**CYP51A1 – Lanosterol 14-alpha demethylase, Homo sapiens (entries 1 to 236 of 944)**

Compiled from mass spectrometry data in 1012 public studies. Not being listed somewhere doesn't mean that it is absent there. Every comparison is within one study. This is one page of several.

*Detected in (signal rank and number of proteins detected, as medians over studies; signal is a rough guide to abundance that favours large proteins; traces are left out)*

* intestinal epithelial cell monolayers  no. 150 of 5500 (1 study)
* Huh7 cells (Homo sapiens with Severe acute respiratory syndrome coronavirus 2)  no. 280 of 7600 (1 study)
* cervical squamous cell carcinoma cells  no. 510 of 6300 (1 study)
* Huh7 cells (Homo sapiens with SARS coronavirus)  no. 580 of 6500 (1 study)
* bladder cancer cell lines  no. 510 of 4900 (1 study)
* intestinal organoid monolayers (Homo sapiens with microbial community)  no. 610 of 6300 (1 study)
* CHLA-266 cells  no. 420 of 2700 (1 study)
* enteroids  no. 650 of 6300 (1 study)
* Flp-In T-REx 293 cells  no. 760 of 8300 (1 study)
* granulosa cells  no. 530 of 4000 (4 studies, 330 to 820)
* jejunal enteroids  no. 690 of 6700 (1 study)
* HBLAK cells  no. 420 of 2400 (1 study)
* N/TERT-1 keratinocytes  no. 740 of 6900 (1 study)
* colon organoids  no. 660 of 5400 (2 studies, 400 to 920)
* low-grade serous ovarian cancer cells  no. 520 of 3400 (1 study)
* LX-2 cells  no. 780 of 7300 (2 studies, 450 to 1100)
* prostate cancer cells  no. 780 of 7100 (3 studies, 480 to 1200)
* OE33 cells  no. 720 of 5500 (1 study)
* MNT-1 cells  no. 780 of 5800 (2 studies, 550 to 1000)
* Huh7 cells  no. 860 of 7000 (12 studies, middle half 690 to 1100)
* SaOS-2 cells  no. 870 of 7000 (1 study)
* gingival epithelial cells  no. 350 of 1100 (1 study)
* RH36 cells  no. 690 of 4300 (1 study)
* HFF cells infected with parasites (Toxoplasma gondii with Homo sapiens)  no. 670 of 4000 (1 study)
* primary hepatocytes  no. 780 of 5400 (2 studies, 670 to 890)
* Huh7 cells (Homo sapiens with MERS coronavirus)  no. 880 of 6900 (1 study)
* MEL202 R625G-DEG cells  no. 960 of 7900 (1 study)
* cultured breast cell line  no. 910 of 6900 (1 study)
* NB1 cells  no. 1000 of 8300 (2 studies, 960 to 1100)
* PEO1 cells  no. 870 of 6300 (1 study)
* 293T cells  no. 960 of 7600 (1 study)
* cholangiocytes  no. 980 of 7500 (1 study)
* fibroblasts (Homo sapiens with Human betaherpesvirus 5)  no. 940 of 6900 (1 study)
* 293T cells (Homo sapiens with Severe acute respiratory syndrome coronavirus 2)  no. 1000 of 7600 (1 study)
* MKN45 cells  no. 580 of 2400 (1 study)
* neural stem cells  no. 1100 of 8400 (2 studies, 770 to 1400)
* 22Rv1 cells  no. 850 of 5100 (8 studies, middle half 820 to 1700)
* induced pluripotent stem cells  no. 1000 of 7200 (19 studies, middle half 760 to 1600)
* IMR-90 cells  no. 1000 of 7500 (1 study)
* OMM2.3 cells  no. 690 of 3300 (1 study)
* RD cells  no. 1100 of 7700 (2 studies, 890 to 1300)
* endometrial stromal cells  no. 440 of 1300 (1 study)
* pancreatic islets  no. 1000 of 6900 (1 study)
* embryonic stem cells  no. 1000 of 7100 (6 studies, 750 to 3000)
* GSC456 glioblastoma stem cells  no. 1100 of 7000 (1 study)
* iPSC-derived cardioids  no. 860 of 4600 (1 study)
* A2780 cells  no. 1000 of 6300 (2 studies, 590 to 1400)
* NUGC-4 cells  no. 610 of 2300 (1 study)
* prostate tumor orthograft (Homo sapiens with Mus musculus)  no. 690 of 3000 (1 study)
* LUHMES cells  no. 890 of 4700 (2 studies, 850 to 930)
* liver spheroids  no. 790 of 3700 (2 studies, 630 to 950)
* VM-Cub-1 cells  no. 640 of 2400 (1 study)
* iPSC-derived neurons  no. 1100 of 6800 (6 studies, 420 to 1400)
* imBMEP-A cells  no. 780 of 3500 (1 study)
* MOLM-13 cells  no. 1200 of 7600 (2 studies, 1100 to 1200)
* BE(2)-C cells  no. 1200 of 7400 (1 study)
* glioma stem cells  no. 1200 of 7000 (3 studies, 820 to 1900)
* pluripotent stem cells  no. 1100 of 5600 (1 study)
* CD4+ CAR-T cells  no. 1000 of 5100 (1 study)
* MO3.13 cells  no. 640 of 2000 (3 studies, 640 to 850)
* CuFi-5 cells  no. 870 of 3700 (1 study)
* iPSC-derived cardiac cells  no. 1200 of 6800 (1 study)
* hepatocytes  no. 860 of 3500 (7 studies, 800 to 1300)
* iPS cells  no. 910 of 3800 (4 studies, 810 to 1500)
* proximal tubular epithelial cells  no. 1200 of 6400 (1 study)
* valve interstitial cells  no. 1300 of 7600 (1 study)
* CaOV3 cells  no. 1100 of 5000 (1 study)
* GP2d cells  no. 1200 of 6200 (1 study)
* SW480 cells  no. 1200 of 6700 (8 studies, middle half 1100 to 1600)
* dermal microvascular endothelial cells  no. 1200 of 6700 (2 studies)
* lentoid bodies  no. 1400 of 8700 (1 study)
* adrenal medulla  no. 750 of 2400 (1 study)
* induced hepatocytes  no. 1200 of 5900 (1 study)
* cultured adipocytes  no. 1200 of 6000 (1 study)
* NCI-H660 cells  no. 1500 of 9500 (1 study)
* N/TERT keratinocytes  no. 1100 of 4700 (1 study)
* H9 embryonic stem cells  no. 1100 of 4600 (1 study)
* hESC-derived organoids  no. 1300 of 7200 (1 study)
* OV231 cells  no. 1400 of 7200 (1 study)
* keratinocytes  no. 1000 of 4000 (3 studies, 630 to 1400)
* Calu-3 cells  no. 1400 of 7400 (2 studies, 1100 to 1700)
* induced neurons  no. 1200 of 5900 (5 studies, 770 to 2600)
* GAMG cells  no. 1400 of 7000 (2 studies, 1300 to 1400)
* iPSC-derived neural cells  no. 1500 of 8300 (1 study)
* exocrine pancreas  no. 1200 of 5800 (2 studies, 1100 to 1400)
* SF188 cells  no. 860 of 2800 (1 study)
* hTERT-BJ-5ta fibroblasts  no. 790 of 2300 (1 study)
* pancreatic cancer cell lines  no. 980 of 3500 (1 study)
* Tig120 fibroblasts  no. 970 of 3500 (1 study)
* JHOC-5 cells  no. 1400 of 6900 (2 studies, 1000 to 1700)
* LS174T cells  no. 1100 of 4700 (2 studies, 570 to 1700)
* CHP-212 cells  no. 730 of 1900 (1 study)
* Huh-7 Lunet cells  no. 870 of 2700 (1 study)
* high-grade glioma  no. 1100 of 4600 (1 study)
* U1 cells (Homo sapiens with Human immunodeficiency virus 1)  no. 1400 of 6400 (1 study)
* Caco-2 cells (Homo sapiens with Severe acute respiratory syndrome coronavirus 2)  no. 1200 of 5200 (3 studies, 1200 to 1400)
* CD8+ CAR-T cells  no. 1400 of 6400 (1 study)
* HFF-1 cells (Homo sapiens with Human betaherpesvirus 5)  no. 1200 of 5100 (1 study)
* pericytes  no. 1400 of 6500 (1 study)
* HepG2 cells  no. 1300 of 5700 (20 studies, middle half 950 to 1700)
* astrocytes  no. 1200 of 4800 (2 studies, 1000 to 1300)
* astrocytes (Homo sapiens with Human immunodeficiency virus 1 with Severe acute respiratory syndrome coronavirus 2)  no. 1300 of 5600 (1 study)
* transplanted colon organoids  no. 1200 of 4700 (1 study)
* ML-2 cells  no. 1300 of 5800 (1 study)
* hepatic stellate cells  no. 1400 of 6400 (1 study)
* astrocytes (Homo sapiens with Severe acute respiratory syndrome coronavirus 2)  no. 1300 of 5600 (1 study)
* KM12C cells  no. 1400 of 6800 (1 study)
* HAP1 cells  no. 1500 of 7100 (10 studies, middle half 870 to 1700)
* LM3 cells  no. 1300 of 5300 (1 study)
* pancreatic cancer cells  no. 1400 of 5900 (2 studies, 990 to 1700)
* A431 cells  no. 1600 of 7900 (3 studies, 1100 to 1800)
* lymphoblastoid cells  no. 1100 of 3600 (2 studies, 840 to 1300)
* iPSC-derived midbrain progenitor cells  no. 1500 of 6700 (1 study)
* gastric cancer cell lines  no. 1600 of 7500 (1 study)
* cardiac microtissue  no. 1000 of 3300 (1 study)
* trophectoderm-like cells  no. 1700 of 8600 (1 study)
* testis  no. 1100 of 3900 (2 studies, 660 to 1600)
* retinal pigment epithelium  no. 1500 of 7100 (1 study)
* OKF6/TERT1 cells  no. 1200 of 4100 (1 study)
* Ewing sarcoma xenograft tumors (Homo sapiens with Mus musculus)  no. 1400 of 5600 (1 study)
* HepAD38 cells  no. 1200 of 4400 (1 study)
* CD4+ T cells  no. 1600 of 7700 (2 studies, 490 to 2800)
* liver sinusoidal endothelial cells  no. 1500 of 6800 (1 study)
* iPSC-derived midbrain dopaminergic neurons  no. 1500 of 6800 (2 studies, 1300 to 1800)
* hepatocyte spheroids  no. 1100 of 3200 (3 studies, 960 to 1400)
* HFE145 cells  no. 910 of 2400 (1 study)
* limbal epithelial stem cells  no. 1200 of 4100 (1 study)
* MCF7 and T47D cells  no. 1600 of 7400 (1 study)
* kidney tubular epithelial cells  no. 1800 of 9200 (1 study)
* Huh7 cells (Homo sapiens with Dengue virus)  no. 800 of 1800 (1 study)
* liver  no. 1300 of 4800 (18 studies, middle half 1000 to 1400)
* MCF10A cells  no. 1400 of 5600 (9 studies, middle half 1200 to 1500)
* ovarian clear cell carcinoma cells  no. 1500 of 6100 (1 study)
* ventricular zone  no. 960 of 2600 (1 study)
* WM239A cells  no. 1600 of 7200 (1 study)
* LNCaP cells  no. 1300 of 5000 (8 studies, middle half 890 to 1600)
* MV4-11 cells  no. 1500 of 6300 (6 studies, 640 to 4300)
* OVCAR-3 cells  no. 1800 of 8700 (2 studies, 980 to 2600)
* Ishikawa cells  no. 1400 of 5400 (2 studies)
* KG-1 cells  no. 1500 of 6000 (1 study)
* TT cells  no. 1800 of 8100 (1 study)
* pancreatic duct-like organoids  no. 1400 of 5200 (2 studies, 900 to 1900)
* Panc 10.05 cells  no. 1400 of 5500 (1 study)
* urothelial cells (Homo sapiens with BK polyomavirus)  no. 1700 of 7500 (1 study)
* differentiated neural progenitor cells  no. 1500 of 5900 (1 study)
* fibroblasts  no. 1500 of 5700 (6 studies, 860 to 2000)
* BJ fibroblasts  no. 990 of 2500 (1 study)
* cortical organoids  no. 1400 of 4800 (3 studies, 1300 to 2100)
* 1BR3-hTERT cells  no. 1700 of 7400 (1 study)
* medulloblastoma tumor  no. 1800 of 8300 (1 study)
* embryoid bodies  no. 1700 of 7200 (1 study)
* HFFF-TERT fibroblasts (Homo sapiens with human cytomegalovirus)  no. 1500 of 5800 (1 study)
* bone marrow mesenchymal stem cells  no. 1500 of 5500 (2 studies, 1400 to 1600)
* SNU-C5 cells (Homo sapiens with Escherichia coli)  no. 1900 of 9100 (1 study)
* ARPE-19 cells  no. 1600 of 6600 (2 studies, 1500 to 1800)
* Calu-3 cells (Homo sapiens with Severe acute respiratory syndrome coronavirus 2)  no. 1700 of 7400 (4 studies, 1500 to 1900)
* bone marrow mesenchymal progenitor cells  no. 1200 of 3500 (1 study)
* osteosarcoma cells  no. 1700 of 7100 (1 study)
* Caco-2 cells  no. 1400 of 4900 (6 studies, 750 to 3400)
* COR-L24 cells  no. 1900 of 8500 (1 study)
* MM6 cells  no. 1600 of 5900 (1 study)
* prostate cancer organoids  no. 1700 of 7100 (1 study)
* HEK293 cells  no. 1600 of 6000 (44 studies, middle half 1200 to 2100)
* NT2-D1 cells  no. 1400 of 4800 (1 study)
* osteoblasts  no. 1700 of 7100 (1 study)
* stem cell-derived cerebral organoids  no. 1600 of 5600 (1 study)
* DU145 cells  no. 1600 of 6200 (2 studies, 1400 to 1800)
* KYSE-270 cells  no. 1900 of 8300 (1 study)
* MDA-MB-231-LM2 cells  no. 1600 of 5600 (1 study)
* ME-1 cells  no. 1600 of 5800 (1 study)
* KM12SM cells  no. 1700 of 6700 (1 study)
* low-density neutrophils  no. 1200 of 3200 (1 study)
* iPSC-derived cortical neurons  no. 1600 of 5500 (2 studies, 1500 to 1600)
* HEK293T cells  no. 1600 of 5500 (40 studies, middle half 1200 to 2300)
* OVSAHO cells  no. 1500 of 5000 (1 study)
* pheochromocytoma cells  no. 1300 of 3600 (1 study)
* SNU-423 cells  no. 1700 of 6600 (1 study)
* UM-UC-3 cells  no. 1400 of 4100 (2 studies, 630 to 2100)
* adipocytes  no. 1200 of 3000 (1 study)
* organotypic epidermis  no. 1700 of 6700 (1 study)
* hepatic progenitor cells  no. 1200 of 3400 (1 study)
* glioblastoma stem cells  no. 1100 of 2900 (2 studies, 620 to 1700)
* endothelial cells  no. 670 of 1000 (1 study)
* RKO cells  no. 1600 of 5900 (7 studies, 1300 to 4100)
* A673 cells  no. 1600 of 5900 (2 studies, 780 to 2500)
* IMR-32 cells  no. 1200 of 3200 (1 study)
* Hep3B2.1-7 cells  no. 1700 of 6600 (1 study)
* SNU-C5 cells  no. 1900 of 8000 (1 study)
* Huh1 cells  no. 1600 of 5900 (2 studies, 1600 to 1700)
* urothelial cells  no. 1900 of 7500 (1 study)
* A549 cells (Homo sapiens with Human adenovirus C serotype 5)  no. 1600 of 5600 (1 study)
* H1299 cells  no. 1800 of 7300 (3 studies, 1800 to 2600)
* colon goblet cells  no. 1800 of 6800 (1 study)
* iPSC-derived cardiomyocyte differentiation culture  no. 1400 of 4400 (1 study)
* neural progenitor cells  no. 1700 of 6500 (4 studies, 1100 to 2700)
* SH-SY5Y cells  no. 1900 of 7500 (11 studies, middle half 1300 to 2900)
* cultured cancer cells  no. 2000 of 8300 (1 study)
* SCaBER cells  no. 1600 of 5400 (1 study)
* DLD-1 cells  no. 1400 of 4200 (8 studies, middle half 1300 to 1600)
* pancreatic β-like cell spheroids  no. 1100 of 2400 (1 study)
* colorectal cancer organoids  no. 1700 of 6300 (2 studies, 1500 to 1900)
* Mono-Mac-6 cells  no. 1700 of 6000 (1 study)
* QBI-293 cells  no. 1800 of 7000 (1 study)
* SUIT-2.028 cells  no. 910 of 1700 (1 study)
* PL-21 cells  no. 1700 of 5700 (1 study)
* T24 cells  no. 1700 of 6400 (2 studies, 1100 to 2400)
* olfactory neuroepithelial cells  no. 1200 of 2900 (1 study)
* fibroblasts (Homo sapiens with Murine respirovirus)  no. 1900 of 7300 (1 study)
* urothelial tumoroids  no. 1400 of 3800 (1 study)
* SK-N-BE(2) cells  no. 1800 of 6600 (2 studies)
* pericytes (Homo sapiens with Human immunodeficiency virus 1 with Severe acute respiratory syndrome coronavirus 2)  no. 1800 of 6500 (1 study)
* MIA PaCa-2 cells  no. 1700 of 6100 (9 studies, middle half 1600 to 2500)
* dermal fibroblasts  no. 1700 of 5800 (6 studies, 1300 to 3100)
* iPSC-derived astrocytes  no. 1800 of 6800 (4 studies, 900 to 4000)
* AC16 cells  no. 1800 of 6500 (2 studies, 1600 to 2000)
* NCI-H1568 cells  no. 1900 of 7200 (1 study)
* U2OS cells  no. 1600 of 5400 (17 studies, middle half 1200 to 2300)
* SK-MEL-2 cells  no. 1800 of 6600 (1 study)
* BT-474 cells  no. 2000 of 7700 (2 studies, 1400 to 2600)
* neuroepithelial stem cells  no. 1300 of 3200 (1 study)
* A549 cells (Homo sapiens with Influenza B virus)  no. 1600 of 5300 (1 study)
* H1944 cells  no. 1200 of 2700 (1 study)
* pancreas  no. 1800 of 6200 (3 studies, 1100 to 2100)
* cerebral organoids  no. 1800 of 6100 (6 studies, 1400 to 2700)
* U-87 MG cells  no. 2000 of 7900 (2 studies, 1400 to 2600)
* SK-N-BE(2) cells (Homo sapiens with Human alphaherpesvirus 3)  no. 1700 of 5600 (1 study)
* SET-2 cells  no. 1700 of 5900 (1 study)
* diffuse intrinsic pontine glioma cells  no. 1200 of 2600 (1 study)
* iPSC-derived endothelial cells  no. 1900 of 6700 (1 study)
* iPSC-derived retinal pigment epithelium  no. 2000 of 7600 (1 study)
* placenta barrier model  no. 1900 of 7000 (1 study)
* HPAC cells  no. 1800 of 6100 (1 study)
* bile duct  no. 1600 of 4600 (1 study)
* VCaP cells  no. 1800 of 6300 (2 studies, 1300 to 2300)
* MelJuSo cells  no. 1900 of 6700 (1 study)
* pericytes (Homo sapiens with Severe acute respiratory syndrome coronavirus 2)  no. 1900 of 6500 (1 study)